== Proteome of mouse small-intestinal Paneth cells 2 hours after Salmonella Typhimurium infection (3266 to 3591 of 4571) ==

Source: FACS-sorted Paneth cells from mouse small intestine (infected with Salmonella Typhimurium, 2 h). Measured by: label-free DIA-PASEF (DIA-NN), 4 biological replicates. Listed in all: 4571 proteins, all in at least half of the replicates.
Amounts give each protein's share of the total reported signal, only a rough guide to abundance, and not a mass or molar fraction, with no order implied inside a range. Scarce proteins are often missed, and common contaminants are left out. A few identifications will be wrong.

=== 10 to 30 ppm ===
* Aaas – Aladin [P58742]
* Abcb1a – ATP-dependent translocase ABCB1 [P21447]
* Abcb8 – Mitochondrial potassium channel ATP-binding subunit [Q9CXJ4]
* Abhd16a – Phosphatidylserine lipase ABHD16A [Q9Z1Q2]
* Abhd17b – Alpha/beta hydrolase domain-containing protein 17B [Q7M759]
* Abhd6 – Monoacylglycerol lipase ABHD6 [Q8R2Y0]
* Acaca – Acetyl-CoA carboxylase 1 [Q5SWU9]
* Acot8 – Acyl-coenzyme A thioesterase 8 [P58137]
* Acox1 – Peroxisomal acyl-coenzyme A oxidase 1 [Q9R0H0]
* Acox3 – Peroxisomal acyl-coenzyme A oxidase 3 [Q9EPL9]
* Acsl6 – Long-chain-fatty-acid--CoA ligase 6 [Q91WC3]
* Adar – Double-stranded RNA-specific adenosine deaminase [Q99MU3]
* Adpgk – ADP-dependent glucokinase [Q8VDL4]
* Afg1l – AFG1-like ATPase [Q3V384]
* Afg2a – ATPase family gene 2 protein homolog A [Q3UMC0]
* Agmat – Guanidino acid hydrolase, mitochondrial [A2AS89]
* Akap1 – A-kinase anchor protein 1, mitochondrial [O08715]
* Akt2 – RAC-beta serine/threonine-protein kinase [Q60823]
* Alad – Delta-aminolevulinic acid dehydratase [P10518]
* Alg13 – UDP-N-acetylglucosamine transferase subunit ALG13 [Q9D8C3]
* Alox5 – Polyunsaturated fatty acid 5-lipoxygenase [P48999]
* Ankrd28 – Serine/threonine-protein phosphatase 6 regulatory ankyrin repeat subunit A [Q505D1]
* Anks1a – Ankyrin repeat and SAM domain-containing protein 1A [P59672]
* Ankzf1 – tRNA endonuclease ANKZF1 [Q80UU1]
* Ap1m1 – AP-1 complex subunit mu-1 [P35585]
* Arhgap12 – Rho GTPase-activating protein 12 [Q8C0D4]
* Arhgef5 – Rho guanine nucleotide exchange factor 5 [E9Q7D5]
* Arid1b – AT-rich interactive domain-containing protein 1B [E9Q4N7]
* Arl3 – ADP-ribosylation factor-like protein 3 [Q9WUL7]
* Armc6 – Armadillo repeat-containing protein 6 [Q8BNU0]
* Arrb1 – Beta-arrestin-1 [Q8BWG8]
* Arsb – Arylsulfatase B [P50429]
* Asf1a – Histone chaperone ASF1A [Q9CQE6]
* Atp13a3 – Polyamine-transporting ATPase 13A3 [Q5XF89]
* Atp6ap2 – Renin receptor [Q9CYN9]
* Atp8a1 – Phospholipid-transporting ATPase IA [P70704]
* Atrx – Transcriptional regulator ATRX [Q61687]
* Aurkaip1 – Small ribosomal subunit protein mS38 [Q9DCJ7]
* Avl9 – Late secretory pathway protein AVL9 homolog [Q80U56]
* Bcar3 – Breast cancer anti-estrogen resistance protein 3 homolog [Q9QZK2]
* Brd3 – Bromodomain-containing protein 3 [Q8K2F0]
* Bri3bp – BRI3-binding protein [Q8BXV2]
* C2cd5 – C2 domain-containing protein 5 [Q7TPS5]
* Camk1d – Calcium/calmodulin-dependent protein kinase type 1D [Q8BW96]
* Ccdc12 – Coiled-coil domain-containing protein 12 [Q8R344]
* Ccdc22 – Coiled-coil domain-containing protein 22 [Q9JIG7]
* Ccdc90b – Coiled-coil domain-containing protein 90B, mitochondrial [Q8C3X2]
* Ccz1 – Vacuolar fusion protein CCZ1 homolog [Q8C1Y8]
* Cdc16 – Cell division cycle protein 16 homolog [Q8R349]
* Cdk2 – Cyclin-dependent kinase 2 [P97377]
* Cep170b – Centrosomal protein of 170 kDa protein B [Q80U49]
* Cers4 – Ceramide synthase 4 [Q9D6J1]
* Ces2c – Acylcarnitine hydrolase [Q91WG0]
* Cetn2 – Centrin-2 [Q9R1K9]
* Cib1 – Calcium and integrin-binding protein 1 [Q9Z0F4]
* Clasp1 – CLIP-associating protein 1 [Q80TV8]
* Cldn15 – Claudin-15 [Q9Z0S5]
* Clp1 – Polyribonucleotide 5'-hydroxyl-kinase Clp1 [Q99LI9]
* Colgalt1 – Procollagen galactosyltransferase 1 [Q8K297]
* Coq3 – Ubiquinone biosynthesis O-methyltransferase, mitochondrial [Q8BMS4]
* Coq6 – Ubiquinone biosynthesis monooxygenase COQ6, mitochondrial [Q8R1S0]
* Coq9 – Ubiquinone biosynthesis protein COQ9, mitochondrial [Q8K1Z0]
* Cox16 – Cytochrome c oxidase assembly protein COX16 homolog, mitochondrial [Q9CR63]
* Crat – Carnitine O-acetyltransferase [P47934]
* Csnk1g3 – Casein kinase I isoform gamma-3 [Q8C4X2]
* Ctr9 – RNA polymerase-associated protein CTR9 homolog [Q62018]
* Cyb5r1 – NADH-cytochrome b5 reductase 1 [Q9DB73]
* D17h6s53e – Uncharacterized protein C6orf47 homolog [Q9Z1R4]
* Dcaf11 – DDB1- and CUL4-associated factor 11 [Q91VU6]
* Dcaf13 – DDB1- and CUL4-associated factor 13 [Q6PAC3]
* Ddx24 – ATP-dependent RNA helicase DDX24 [Q9ESV0]
* Ddx47 – Probable ATP-dependent RNA helicase DDX47 [Q9CWX9]
* Ddx54 – ATP-dependent RNA helicase DDX54 [Q8K4L0]
* Dennd2d – DENN domain-containing protein 2D [Q91VV4]
* Dgat1 – Diacylglycerol O-acyltransferase 1 [Q9Z2A7]
* Dhrs13 – Dehydrogenase/reductase SDR family member 13 [Q5SS80]
* Dhrs3 – Short-chain dehydrogenase/reductase 3 [O88876]
* Dhx30 – ATP-dependent RNA helicase DHX30 [Q99PU8]
* Dmap1 – DNA methyltransferase 1-associated protein 1 [Q9JI44]
* Dnajc21 – DnaJ homolog subfamily C member 21 [E9Q8D0]
* Dohh – Deoxyhypusine hydroxylase [Q99LN9]
* Dpp9 – Dipeptidyl peptidase 9 [Q8BVG4]
* Eci2 – Enoyl-CoA delta isomerase 2 [Q9WUR2]
* Edc3 – Enhancer of mRNA-decapping protein 3 [Q8K2D3]
* Eef2k – Eukaryotic elongation factor 2 kinase [O08796]
* Eepd1 – Endonuclease/exonuclease/phosphatase family domain-containing protein 1 [Q3TGW2]
* Elovl5 – Very long chain fatty acid elongase 5 [Q8BHI7]
* Elovl7 – Very long chain fatty acid elongase 7 [Q9D2Y9]
* Emc6 – ER membrane protein complex subunit 6 [Q9CQW0]
* Emg1 – Ribosomal RNA small subunit methyltransferase NEP1 [O35130]
* Entpd5 – Ectonucleoside triphosphate diphosphohydrolase 5 [Q9WUZ9]
* Ephx2 – Bifunctional epoxide hydrolase 2 [P34914]
* Erbin – Erbin [Q80TH2]
* Erc1 – ELKS/Rab6-interacting/CAST family member 1 [Q99MI1]
* Exoc3 – Exocyst complex component 3 [Q6KAR6]
* Fads2 – Acyl-CoA 6-desaturase [Q9Z0R9]
* Fahd2a – Oxaloacetate tautomerase Fahd2a, mitochondrial [Q3TC72]
* Fam210a – Protein FAM210A [Q8BGY7]
* Fam83h – Protein FAM83H [Q148V8]
* Fam91a1 – Protein FAM91A1 [Q3UVG3]
* Fbxo6 – F-box only protein 6 [Q9QZN4]
* Fmr1 – Fragile X messenger ribonucleoprotein 1 [P35922]
* Fundc2 – FUN14 domain-containing protein 2 [Q9D6K8]
* Gaa – Lysosomal alpha-glucosidase [P70699]
* Gabpa – GA-binding protein alpha chain [Q00422]
* Gadd45gip1 – Large ribosomal subunit protein mL64 [Q9CR59]
* Gal3st2 – Galactose-3-O-sulfotransferase 2 [Q6XQH0]
* Gata4 – Transcription factor GATA-4 [Q08369]
* Gata6 – Transcription factor GATA-6 [Q61169]
* Gatad2b – Transcriptional repressor p66-beta [Q8VHR5]
* Gemin5 – Gem-associated protein 5 [Q8BX17]
* Gfm1 – Elongation factor G, mitochondrial [Q8K0D5]
* Gid8 – Glucose-induced degradation protein 8 homolog [Q9D7M1]
* Git1 – ARF GTPase-activating protein GIT1 [Q68FF6]
* Golm2 – Protein GOLM2 [Q6P2L7]
* Gpr107 – Protein GPR107 [Q8BUV8]
* Gpt2 – Alanine aminotransferase 2 [Q8BGT5]
* Grwd1 – Glutamate-rich WD repeat-containing protein 1 [Q810D6]
* Gsta3 – Glutathione S-transferase A3 [P30115]
* Gtf3c2 – General transcription factor 3C polypeptide 2 [Q8BL74]
* Gyg1 – Glycogenin-1 [Q9R062]
* Hacd2 – Very-long-chain (3R)-3-hydroxyacyl-CoA dehydratase 2 [Q9D3B1]
* Hck – Tyrosine-protein kinase HCK [P08103]
* Hdac6 – Protein deacetylase HDAC6 [Q9Z2V5]
* Hltf – Helicase-like transcription factor [Q6PCN7]
* Igkc – Immunoglobulin kappa constant [P01837]
* Imp3 – U3 small nucleolar ribonucleoprotein protein IMP3 [Q921Y2]
* Imp4 – U3 small nucleolar ribonucleoprotein protein IMP4 [Q8VHZ7]
* Ints14 – Integrator complex subunit 14 [Q8R3P6]
* Irag2 – Inositol 1,4,5-triphosphate receptor associated 2 [Q60664]
* Irgq – Immunity-related GTPase family Q protein [Q8VIM9]
* Itfg1 – T-cell immunomodulatory protein [Q99KW9]
* Itpkc – Inositol-trisphosphate 3-kinase C [Q7TS72]
* Kif13a – Kinesin-like protein KIF13A [Q9EQW7]
* Klf5 – Krueppel-like factor 5 [Q9Z0Z7]
* Limd1 – LIM domain-containing protein 1 [Q9QXD8]
* Ltn1 – E3 ubiquitin-protein ligase listerin [Q6A009]
* Luzp1 – Leucine zipper protein 1 [Q8R4U7]
* Lzic – Protein LZIC [Q8K3C3]
* Maco1 – Macoilin [Q7TQE6]
* Magi1 – Membrane-associated guanylate kinase, WW and PDZ domain-containing protein 1 [Q6RHR9]
* Maob – Amine oxidase [flavin-containing] B [Q8BW75]
* Mapkapk2 – MAP kinase-activated protein kinase 2 [P49138]
* Mcrip1 – Mapk-regulated corepressor-interacting protein 1 [Q3UGS4]
* Mcur1 – Mitochondrial calcium uniporter regulator 1 [Q9CXD6]
* Mgat2 – Alpha-1,6-mannosyl-glycoprotein 2-beta-N-acetylglucosaminyltransferase [Q921V5]
* Mink1 – Misshapen-like kinase 1 [Q9JM52]
* Mrpl13 – Large ribosomal subunit protein uL13m [Q9D1P0]
* Mrpl2 – Large ribosomal subunit protein uL2m [Q9D773]
* Mrpl21 – Large ribosomal subunit protein bL21m [Q9D1N9]
* Mrpl22 – Large ribosomal subunit protein uL22m [Q8BU88]
* Mrpl23 – Large ribosomal subunit protein uL23m [O35972]
* Mrpl28 – Large ribosomal subunit protein bL28m [Q9D1B9]
* Mrpl43 – Large ribosomal subunit protein mL43 [Q99N89]
* Mrpl46 – Large ribosomal subunit protein mL46 [Q9EQI8]
* Mrpl47 – Large ribosomal subunit protein uL29m [Q8K2Y7]
* Mrpl50 – Large ribosomal subunit protein mL50 [Q8VDT9]
* Mrpl53 – Large ribosomal subunit protein mL53 [Q9D1H8]
* Mrpl9 – Large ribosomal subunit protein bL9m [Q99N94]
* Mrps11 – Small ribosomal subunit protein uS11m [Q9DCA2]
* Mrps16 – Small ribosomal subunit protein bS16m [Q9CPX7]
* Mrps17 – Small ribosomal subunit protein uS17m [Q9CQE3]
* Mrps18b – Small ribosomal subunit protein mS40 [Q99N84]
* Mrps21 – Small ribosomal subunit protein bS21m [P58059]
* Mrps22 – Small ribosomal subunit protein mS22 [Q9CXW2]
* Mrps24 – Small ribosomal subunit protein uS3m [Q9CQV5]
* Mrps26 – Small ribosomal subunit protein mS26 [Q80ZS3]
* Mrps30 – Large ribosomal subunit protein mL65 [Q9D0G0]
* Mrps33 – Small ribosomal subunit protein mS33 [Q9D2R8]
* Mrps35 – Small ribosomal subunit protein mS35 [Q8BJZ4]
* Mrps7 – Small ribosomal subunit protein uS7m [Q80X85]
* Mrps9 – Small ribosomal subunit protein uS9m [Q9D7N3]
* Mta1 – Metastasis-associated protein MTA1 [Q8K4B0]
* Mta3 – Metastasis-associated protein MTA3 [Q924K8]
* Mtfr1l – Mitochondrial fission regulator 1-like [Q9CWE0]
* Ncapd2 – Condensin complex subunit 1 [Q8K2Z4]
* Ndrg3 – Protein NDRG3 [Q9QYF9]
* Ndufab1 – Acyl carrier protein, mitochondrial [Q9CR21]
* Nek9 – Serine/threonine-protein kinase Nek9 [Q8K1R7]
* Nelfe – Negative elongation factor E [P19426]
* Nfic – Nuclear factor 1 C-type [P70255]
* Nhsl1 – NHS-like protein 1 [Q8CAF4]
* Niban1 – Protein Niban 1 [Q3UW53]
* Nmd3 – 60S ribosomal export protein NMD3 [Q99L48]
* Nmt2 – Glycylpeptide N-tetradecanoyltransferase 2 [O70311]
* Noc2l – Nucleolar complex protein 2 homolog [Q9WV70]
* Noc3l – Nucleolar complex protein 3 homolog [Q8VI84]
* Nol11 – Nucleolar protein 11 [Q8BJW5]
* Nop10 – H/ACA ribonucleoprotein complex subunit 3 [Q9CQS2]
* Nudt8 – Mitochondrial coenzyme A diphosphatase NUDT8 [Q9CR24]
* Numb – Protein numb homolog [Q9QZS3]
* Nup37 – Nucleoporin Nup37 [Q9CWU9]
* Ormdl3 – ORM1-like protein 3 [Q9CPZ6]
* Otud4 – OTU domain-containing protein 4 [B2RRE7]
* P2rx4 – P2X purinoceptor 4 [Q9JJX6]
* Papola – Poly(A) polymerase alpha [Q61183]
* Papss2 – Bifunctional 3'-phosphoadenosine 5'-phosphosulfate synthase 2 [O88428]
* Pbld1 – Phenazine biosynthesis-like domain-containing protein 1 [Q9DCG6]
* Pcid2 – PCI domain-containing protein 2 [Q8BFV2]
* Pdcd2 – Programmed cell death protein 2 [P46718]
* Pdk3 – [Pyruvate dehydrogenase (acetyl-transferring)] kinase isozyme 3, mitochondrial [Q922H2]
* Pdp2 – [Pyruvate dehydrogenase [acetyl-transferring]]-phosphatase 2, mitochondrial [Q504M2]
* Pex5 – Peroxisomal targeting signal 1 receptor [O09012]
* Pfkfb4 – 6-phosphofructo-2-kinase/fructose-2,6-bisphosphatase 4 [Q6DTY7]
* Pggt1b – Geranylgeranyl transferase type-1 subunit beta [Q8BUY9]
* Pi4ka – Phosphatidylinositol 4-kinase alpha [E9Q3L2]
* Pick1 – PRKCA-binding protein [Q62083]
* Pigb – GPI alpha-1,2-mannosyltransferase 3 [Q9JJQ0]
* Pigs – GPI-anchor transamidase component PIGS [Q6PD26]
* Pik3r4 – Phosphoinositide 3-kinase regulatory subunit 4 [Q8VD65]
* Pkn1 – Serine/threonine-protein kinase N1 [P70268]
* Plbd1 – Phospholipase B-like 1 [Q8VCI0]
* Plcl2 – Inactive phospholipase C-like protein 2 [Q8K394]
* Plekha1 – Pleckstrin homology domain-containing family A member 1 [Q8BUL6]
* Pnpt1 – Polyribonucleotide nucleotidyltransferase 1, mitochondrial [Q8K1R3]
* Pofut2 – GDP-fucose protein O-fucosyltransferase 2 [Q8VHI3]
* Pold1 – DNA polymerase delta catalytic subunit [P52431]
* Polr2i – DNA-directed RNA polymerase II subunit RPB9 [P60898]
* Ppm1h – Protein phosphatase 1H [Q3UYC0]
* Ppp2r1b – Serine/threonine-protein phosphatase 2A 65 kDa regulatory subunit A beta isoform [Q7TNP2]
* Psme4 – Proteasome activator complex subunit 4 [Q5SSW2]
* Ptcd3 – Small ribosomal subunit protein mS39 [Q14C51]
* Ptpn2 – Tyrosine-protein phosphatase non-receptor type 2 [Q06180]
* Ptprn2 – Receptor-type tyrosine-protein phosphatase N2 [P80560]
* Q8WUR0 – Protein C19orf12 homolog
* Qtrt2 – Queuine tRNA-ribosyltransferase accessory subunit 2 [B8ZXI1]
* Rbbp6 – E3 ubiquitin-protein ligase RBBP6 [P97868]
* Rbm33 – RNA-binding protein 33 [Q9CXK9]
* Rbm5 – RNA-binding protein 5 [Q91YE7]
* Reg3g – Regenerating islet-derived protein 3-gamma [O09049]
* Rhot2 – Mitochondrial Rho GTPase 2 [Q8JZN7]
* Rnaset2a/Rnaset2b – Ribonuclease T2-A [C0HKG5]
* Rnf25 – E3 ubiquitin-protein ligase RNF25 [Q9QZR0]
* Rnf7 – RING-box protein 2 [Q9WTZ1]
* Rraga – Ras-related GTP-binding protein A [Q80X95]
* Rragc – Ras-related GTP-binding protein C [Q99K70]
* Rtn4ip1 – NAD(P)H oxidoreductase RTN4IP1, mitochondrial [Q924D0]
* S100a16 – Protein S100-A16 [Q9D708]
* Saraf – Store-operated calcium entry-associated regulatory factor [Q8R3Q0]
* Scaf4 – SR-related and CTD-associated factor 4 [Q7TSH6]
* Sco2 – Protein SCO2 homolog, mitochondrial [Q8VCL2]
* Sdad1 – Protein SDA1 homolog [Q80UZ2]
* Sdcbp2 – Syntenin-2 [Q99JZ0]
* Serhl – Serine hydrolase-like protein [Q9EPB5]
* Sfswap – Splicing factor, suppressor of white-apricot homolog [Q3USH5]
* Shroom3 – Protein Shroom3 [Q9QXN0]
* Sil1 – Nucleotide exchange factor SIL1 [Q9EPK6]
* Sirt5 – NAD-dependent protein deacylase sirtuin-5, mitochondrial [Q8K2C6]
* Slc37a1 – Glucose-6-phosphate exchanger SLC37A1 [Q8R070]
* Slc4a7 – Sodium bicarbonate cotransporter 3 [Q8BTY2]
* Slc9a8 – Sodium/hydrogen exchanger 8 [Q8R4D1]
* Smarcc1 – SWI/SNF complex subunit SMARCC1 [P97496]
* Smdt1 – Essential MCU regulator, mitochondrial [Q9DB10]
* Smpd2 – Sphingomyelin phosphodiesterase 2 [O70572]
* Smug1 – Single-strand selective monofunctional uracil DNA glycosylase [Q6P5C5]
* Snrpf – Small nuclear ribonucleoprotein F [P62307]
* Sowahc – Ankyrin repeat domain-containing protein SOWAHC [Q8C0J6]
* Sppl2a – Signal peptide peptidase-like 2A [Q9JJF9]
* Srd5a3 – Polyprenal reductase [Q9WUP4]
* Ss18 – Protein SSXT [Q62280]
* St3gal4 – CMP-N-acetylneuraminate-beta-galactosamide-alpha-2,3-sialyltransferase 4 [Q91Y74]
* Strn4 – Striatin-4 [P58404]
* Stx16 – Syntaxin-16 [Q8BVI5]
* Stxbp1 – Syntaxin-binding protein 1 [O08599]
* Svip – Small VCP/p97-interacting protein [Q3UZP4]
* Syk – Tyrosine-protein kinase SYK [P48025]
* Sytl4 – Synaptotagmin-like protein 4 [Q9R0Q1]
* Taco1 – Translational activator of cytochrome c oxidase 1 [Q8K0Z7]
* Tamm41 – Phosphatidate cytidylyltransferase, mitochondrial [Q3TUH1]
* Tars2 – Threonine--tRNA ligase, mitochondrial [Q3UQ84]
* Tbc1d13 – TBC1 domain family member 13 [Q8R3D1]
* Tbc1d4 – TBC1 domain family member 4 [Q8BYJ6]
* Tbl3 – Transducin beta-like protein 3 [Q8C4J7]
* Tecpr1 – Tectonin beta-propeller repeat-containing protein 1 [Q80VP0]
* Tfip11 – Tuftelin-interacting protein 11 [Q9ERA6]
* Tmem126a – Transmembrane protein 126A [Q9D8Y1]
* Tmem41a – Transmembrane protein 41A [Q9D8U2]
* Tmem59 – Transmembrane protein 59 [Q9QY73]
* Tmem70 – Transmembrane protein 70, mitochondrial [Q921N7]
* Tom1l1 – TOM1-like protein 1 [Q923U0]
* Top2a – DNA topoisomerase 2-alpha [Q01320]
* Tradd – Tumor necrosis factor receptor type 1-associated DEATH domain protein [Q3U0V2]
* Trappc11 – Trafficking protein particle complex subunit 11 [B2RXC1]
* Trappc12 – Trafficking protein particle complex subunit 12 [Q8K2L8]
* Trappc2l – Trafficking protein particle complex subunit 2-like protein [Q9JME7]
* Trim14 – Tripartite motif-containing protein 14 [Q8BVW3]
* Trim31 – E3 ubiquitin-protein ligase TRIM31 [Q8R0K2]
* Trim32 – E3 ubiquitin-protein ligase TRIM32 [Q8CH72]
* Trmt2a – tRNA (uracil-5-)-methyltransferase homolog A [Q8BNV1]
* Tsfm – Elongation factor Ts, mitochondrial [Q9CZR8]
* Tspan31 – Tetraspanin-31 [Q9CQ88]
* Txndc11 – Thioredoxin domain-containing protein 11 [Q8K2W3]
* Tyw1 – S-adenosyl-L-methionine-dependent tRNA 4-demethylwyosine synthase TYW1 [Q8BJM7]
* Ubac2 – Ubiquitin-associated domain-containing protein 2 [Q8R1K1]
* Ube2q1 – Ubiquitin-conjugating enzyme E2 Q1 [Q7TSS2]
* Ube3c – Ubiquitin-protein ligase E3C [Q80U95]
* Ubr1 – E3 ubiquitin-protein ligase UBR1 [O70481]
* Ugdh – UDP-glucose 6-dehydrogenase [O70475]
* Unc119b – Protein unc-119 homolog B [Q8C4B4]
* Unc93b1 – Protein unc-93 homolog B1 [Q8VCW4]
* Upp1 – Uridine phosphorylase 1 [P52624]
* Uqcc5 – Ubiquinol-cytochrome c reductase complex assembly factor 5 [Q8C1Q6]
* Usp19 – Ubiquitin carboxyl-terminal hydrolase 19 [Q3UJD6]
* Usp24 – Ubiquitin carboxyl-terminal hydrolase 24 [B1AY13]
* Utp11 – Probable U3 small nucleolar RNA-associated protein 11 [Q9CZJ1]
* Utp14a – U3 small nucleolar RNA-associated protein 14 homolog A [Q640M1]
* Vamp4 – Vesicle-associated membrane protein 4 [O70480]
* Vma12 – Vacuolar ATPase assembly protein VMA12 [Q5SYH2]
* Vps13a – Intermembrane lipid transfer protein VPS13A [Q5H8C4]
* Vps28 – Vacuolar protein sorting-associated protein 28 homolog [Q9D1C8]
* Vps35l – VPS35 endosomal protein-sorting factor-like [Q8BWQ6]
* Vps4a – Vacuolar protein sorting-associated protein 4A [Q8VEJ9]
* Vrk1 – Serine/threonine-protein kinase VRK1 [Q80X41]
* Wars2 – Tryptophan--tRNA ligase, mitochondrial [Q9CYK1]
* Wdr12 – Ribosome biogenesis protein WDR12 [Q9JJA4]
* Wdr18 – WD repeat-containing protein 18 [Q4VBE8]
* Wdr3 – WD repeat-containing protein 3 [Q8BHB4]
* Wdr5 – WD repeat-containing protein 5 [P61965]
* Wdr59 – GATOR2 complex protein WDR59 [Q8C0M0]
* Wdr75 – WD repeat-containing protein 75 [Q3U821]
* Wwox – WW domain-containing oxidoreductase [Q91WL8]
* Wwp2 – NEDD4-like E3 ubiquitin-protein ligase WWP2 [Q9DBH0]
* Yars2 – Tyrosine--tRNA ligase, mitochondrial [Q8BYL4]
* Zc3h14 – Zinc finger CCCH domain-containing protein 14 [Q8BJ05]
* Znf512 – Zinc finger protein 512 [Q69Z99]
* Znf593 – Zinc finger protein 593 [Q9DB42]